Zea mays LOC100304277 (Aconitate hydratase)

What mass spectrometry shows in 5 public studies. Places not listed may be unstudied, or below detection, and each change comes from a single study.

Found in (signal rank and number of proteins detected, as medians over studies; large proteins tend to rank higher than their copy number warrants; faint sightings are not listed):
  root; rank 330 of 1000 (3 studies, 210 to 680)
  leaf; rank 480 of 1500 (3 studies, 370 to 710)
  callus; rank 700 of 1400 (1 study)
  embryo; rank 1100 of 1700 (1 study)

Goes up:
  callus induced from immature embryo (one month) vs immature embryo, in callus induced in culture from immature zygotic embryos of maize Tuxpeño VS-535 vs immature zygotic embryos of maize Tuxpeño VS-535: 1.9x (n=3)
  mature embryo vs immature embryo, in mature zygotic embryos of maize Tuxpeño VS-535 vs immature zygotic embryos of maize Tuxpeño VS-535: 1.7x (n=3)
  low nitrogen (10% N) vs high nitrogen (100% N), in leaves of popcorn inbred line P2 (high nitrogen use efficiency) at V6 stage: 1.6x (n=3)